## Tamm41 Phosphatidate cytidylyltransferase, mitochondrial, Rattus norvegicus

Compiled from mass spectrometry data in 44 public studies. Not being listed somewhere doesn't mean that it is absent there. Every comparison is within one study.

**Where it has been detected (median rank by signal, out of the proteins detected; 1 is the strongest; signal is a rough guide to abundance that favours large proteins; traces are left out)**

cultured neuronal cells; rank 1500 of 6300 (1 study)
spinal cord; rank 1700 of 6200 (3 studies, 220 to 2800)
cerebellum molecular layer; rank 1900 of 5100 (1 study)
kidney; rank 2500 of 7600 (2 studies, 2100 to 2800)
kidney tubules; rank 2200 of 5900 (1 study)
glomerulus; rank 2300 of 6200 (1 study)
spermatocytes; rank 2000 of 4300 (1 study)
cerebral cortex; rank 1900 of 3900 (1 study)
cerebellar white matter; rank 2100 of 4900 (1 study)
spermatids; rank 2000 of 4200 (1 study)
NR8383 cells; rank 2400 of 6000 (1 study)
INS-1E cells; rank 3100 of 10000 (1 study)
lateral septum; rank 2000 of 3800 (1 study)
medial amygdala; rank 2200 of 4500 (1 study)
medial prefrontal cortex; rank 2300 of 4500 (1 study)
heart; rank 2400 of 4500 (6 studies, 1300 to 2800)
frontal cortex; rank 2700 of 5800 (2 studies, 2600 to 2800)
INS-1 832/13 cells; rank 2000 of 3200 (1 study)
INS-1 cells; rank 2600 of 5000 (1 study)
nucleus accumbens; rank 2900 of 5900 (2 studies, 1600 to 4100)
liver; rank 2500 of 4300 (4 studies, 790 to 4200)
RCS cells; rank 2200 of 3400 (1 study)
heart primordium; rank 3300 of 7200 (1 study)
left atrium; rank 3000 of 5600 (1 study)
Sertoli cells; rank 2700 of 4400 (1 study)
neurointermediate lobe of pituitary; rank 3500 of 7400 (2 studies, 2900 to 4000)
hippocampus; rank 3000 of 5600 (5 studies, 2200 to 3900)
right atrium; rank 3100 of 5700 (1 study)
primitive heart tube; rank 3500 of 7100 (1 study)
prostate; rank 2600 of 3900 (1 study)
left ventricle; rank 3200 of 5400 (1 study)
atrial cardiomyocytes; rank 2900 of 4400 (1 study)
right ventricle; rank 3200 of 5300 (1 study)
cardiomyocytes; rank 3400 of 5500 (1 study)
bone marrow mesenchymal stromal cells; rank 3900 of 7300 (1 study)
testis; rank 3600 of 5600 (1 study)

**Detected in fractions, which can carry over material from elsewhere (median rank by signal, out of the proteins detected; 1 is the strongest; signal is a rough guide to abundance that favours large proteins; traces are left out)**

spermatids, manchette; rank 340 of 1700 (1 study)
INS-1E cells, membranes; rank 1500 of 9300 (1 study)
frontal cortex, synaptosomes; rank 1900 of 6700 (1 study)
L6 myoblasts, membranes; rank 1800 of 6200 (1 study)

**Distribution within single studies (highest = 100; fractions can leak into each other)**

fractions of INS-1E cells: membranes 100, nucleus 42, whole 41

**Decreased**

3 days of differentiation vs undifferentiated myoblasts [membrane-enriched fraction of rat L6 myoblast cell line differentiated into myotubes]: 1.4× (n=3)
7-day myotubes vs undifferentiated myoblasts [membrane-enriched fraction of rat L6 myoblast cell line differentiated into myotubes]: 1.4× (n=3)

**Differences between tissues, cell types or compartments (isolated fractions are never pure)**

membrane fraction vs total lysate [Rattus norvegicus INS-1E cells]: 2× higher (n=3)